Urokinase plasminogen activator surface receptor (PLAUR), Bos taurus

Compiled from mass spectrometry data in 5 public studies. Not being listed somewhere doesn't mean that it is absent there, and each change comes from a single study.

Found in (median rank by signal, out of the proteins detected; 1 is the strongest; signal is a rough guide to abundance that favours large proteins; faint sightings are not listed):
• myoblasts: rank 280 of 4800 (1 study)
• peripheral blood lymphocytes: rank 390 of 1900 (1 study)
• granulosa cells: rank 1000 of 4100 (1 study)
• corpus luteum: rank 950 of 1700 (1 study)

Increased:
• mechanical injury vs uninjured — culture medium of knee articular cartilage explants from 1-2-week-old calves — 2.7-fold (n=3)
• injury plus cytokines vs untreated — culture medium of knee articular cartilage explants from 1-2-week-old calves — 3-fold (n=3)

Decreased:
• dexamethasone vs none, both with injury plus cytokines — culture medium of knee articular cartilage explants from 1-2-week-old calves — 1.8-fold (n=3)
• conventional differentiation medium vs undifferentiated myoblasts in myoblast medium — primary bovine myoblast lines derived from skeletal muscle and expanded in culture — 11-fold (n=2)
• pokeweed mitogen (48 h) vs unstimulated, in BNP immune deviant cows — peripheral blood lymphocytes of cows whose calves had bovine neonatal pancytopenia (immune deviant phenotype) — 2.8-fold (n=2)